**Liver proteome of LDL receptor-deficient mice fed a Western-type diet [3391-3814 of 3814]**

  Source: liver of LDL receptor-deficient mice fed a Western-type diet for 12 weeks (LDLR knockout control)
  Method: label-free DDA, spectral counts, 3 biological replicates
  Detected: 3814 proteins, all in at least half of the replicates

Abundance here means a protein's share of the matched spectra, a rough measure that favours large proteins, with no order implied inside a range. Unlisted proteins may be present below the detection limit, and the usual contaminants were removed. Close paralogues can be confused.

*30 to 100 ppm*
  Adamts2
  Amot
  Apoc4
  Arih1
  Arpc5
  Atp11a
  Avp
  Banf1
  Bclaf3
  Brcc3
  Cacnb1
  Calb1
  Camp
  Cbx5
  Ccdc22
  Ccdc88a
  Chad
  Chchd1
  Chia
  Clcc1
  Clec11a
  Clmn
  Copz2
  Cox15
  Cox7a2l
  Crkl
  Cspg4
  Dctn4
  Ddx18
  Dennd5b
  Derl1
  Dhcr7
  Disp2
  Dkk3
  Dpysl4
  Drg2
  Dtd1
  Eif4g3
  Eln
  Emc10
  Emd
  Esrp2
  Esyt2
  Exoc2
  Farp1
  Fcer1g
  Fdx2
  Fermt3
  Fuca1
  Golph3
  Gpm6b
  Helz2
  Hgh1
  Homer1
  Hook1
  Ifi30
  Ifih1
  Igf2bp1
  Igfbp5
  Ins2
  Iqsec1
  Kctd16
  Lamtor3
  Lgals4
  Lsm2
  Lsp1
  Lyrm9
  Map7
  Map7d1
  Mcm7
  Mpdu1
  Mrpl38
  Mrpl45
  Mrpl47
  Myadm
  Naa11/Naa10
  Naa35
  Nat2
  Ndufaf7
  Nolc1
  Nrgn
  Nt5c
  Nup62
  Obp1b
  Osbpl2
  Ovgp1
  Pafah1b2
  Paip1
  Pcbd2
  Pcolce2
  Pde10a
  Pgk2
  Pigk
  Pik3r4
  Pld3
  Ppp1r2
  Ppp6c
  Prg2
  Prrc2c
  Ptk2
  Pycr2
  Rabgap1
  Rasal1
  Reep2
  Reep5
  Rmnd1
  Rpe
  Rpl39
  Scgb1a1
  Shtn1
  Sin3a
  Slc27a4
  Slc38a4
  Sltm
  Snap47
  Sod3
  Spin1
  Spint1
  Src
  Srsf7
  Stim1
  Sugct
  Taok1
  Tatdn1
  Tbl1xr1/Tbl1x
  Tm9sf2
  Tmem19
  Tnnt2
  Trim3
  Tstd3
  Tubgcp2
  Txlna
  Ubap2
  Vamp3
  Vnn3
  Vps33b
  Wdr54
  Wfdc2
  Ythdf3

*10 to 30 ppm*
  Abca5
  Abcb9
  Abcc3
  Abcf2
  Abhd6
  Ablim2
  Abraxas2
  Acot11
  Add2
  Adgrb3
  Adgre5
  Adgrf5
  Afdn
  Afg1l
  Agfg2
  Ahcyl2
  Akr1c21
  Alg5
  Amdhd2
  Ap3s1
  App
  Arf5
  Arfgef1
  Arhgap17
  Arl1
  Astn1
  Atg3
  Atp2c1
  Atp6ap2
  Atp6v1f
  Aup1
  Bak1
  Bloc1s3
  Bnip3
  Brap
  Brd2
  Cavin4
  Cbx1
  Cc2d1b
  Ccar1
  Cd302
  Cd82
  Cd93
  Cdc42ep4
  Ceacam1/Ceacam2
  Clps
  Clptm1
  Cnot9
  Cntnap1
  Coa7
  Coq10b
  Cox17
  Cpd
  Creld1
  Cst12
  Ctps2
  Ctrc
  Cxadr
  Cyp46a1
  Cyp4b1
  Dad1
  Ddhd1
  Ddx42
  Ddx50
  Dgat1
  Dhrs7
  Dhx29
  Diablo
  Diras2
  Dlgap4
  Dlgap5
  Dmtn
  Dnah2
  Dnajb1
  Dnajb4
  Dnajc7
  Dolpp1
  Dr1
  Edil3
  Efhd2
  Eif2s3y
  Elfn2
  Emc4
  Eml4
  Enah
  Enpp1
  Esam
  Fabp3
  Fbxo2
  Fkbp15
  Fkbp5
  Folr1
  Frzb
  Gas2
  Gmppa
  Gng12
  Gpnmb
  Gpr37l1
  Gria3
  Grsf1
  Gzmb
  H2-Aa
  H2-Ab1
  Hars2
  Hbb-y
  Hdac6
  Hddc2
  Hhatl
  Hmgcs1
  Hsbp1
  Hsd3b1
  Hspa14
  Htatsf1
  Htra1
  Ints7
  Ipo8
  Itgb4
  Kcnma1
  Kdm1a
  Kdm2b
  Kiaa1549
  Larp4b
  Las1l
  Lect2
  Lgi1
  Llgl2
  Loxl3
  Loxl4
  Lpl
  Lrrc7
  Lyz1
  Magoh/Magohb
  Mapre3
  Mcrip2
  Mfn2
  Micos10
  Mob1b/Mob1a
  Mrpl28
  Mrps14
  Mrps6
  Mrps7
  Msh6
  Msmo1
  Msrb1
  Mt-Cyb
  Mtatp8
  Myg1
  Myl2/Myl10
  Myl7
  Naaa
  Nadsyn1
  Napsa
  Nat8f5
  Ndufa1
  Nebl
  Neu1
  Nexn
  Nf1
  Nlgn2/Nlgn1
  Npm2
  Nrcam
  Nrxn1
  Ntpcr
  Nudcd1
  Nup160
  Nxf1
  Oog1
  Osbp
  Osbpl11
  Otud7b
  Oxct2b/Oxct2a
  P01637, Ig kappa chain V-V region T1
  Padi2
  Pak1
  Pals2
  Pam
  Pcbp3
  Pcid2
  Pdgfra
  Pdia2
  Pdk4
  Pgm2l1
  Phkb
  Phyhd1
  Pip4p1
  Plxna4
  Pnlip
  Pof1b
  Poldip3
  Ppih
  Ppl
  Ppp1cb
  Ppp2r5a
  Ppp2r5e
  Ppp6r1
  Pptc7
  Praf2
  Prkra
  Prune1
  Ptcd2
  Ptp4a2
  Ptprd
  Q5EBG8, Uncharacterized protein C1orf50 homolog
  Rab3d
  Rabif
  Rars2
  Relch
  Rgs7
  Rock1
  Ropn1l
  Rpap3
  Rpia
  Rps6ka1
  Rras2
  Rtn2
  Ryr2
  S100a1
  Scel
  Sco1
  Sdhd
  Sec16b
  Septin3
  Septin4
  Sez6l2
  Sf3b4
  Sf3b6
  Sh3bgrl2
  Sigmar1
  Sik3
  Slain2
  Slc16a10
  Slc16a3
  Slc25a46
  Slc27a1
  Slc2a3
  Slc6a1
  Smap
  Smarca2
  Smarcb1
  Snap29
  Snrpf
  Snta1
  Snx12
  Snx27
  Soat2
  Spp2
  Sra1
  Srgap3
  Stx12
  Sult1b1
  Svil
  Svs3a
  Syngr3
  Synj2bp
  Tbcc
  Tefm
  Tekt5
  Them4
  Thy1
  Tial1
  Tmed5
  Tmem135
  Tmem14c
  Tmem33
  Tns2
  Tomm40l
  Tor1aip2
  Tpk1
  Trmt112
  Tsr1
  Tubb6
  Ube2g2
  Ube2v2
  Unc45b
  V-AKT
  Vac14
  Vps35l
  Vps45
  Vps52
  Wac
  Wdr5
  Wdr77
  Wipi2
  Xrcc5
  Yipf5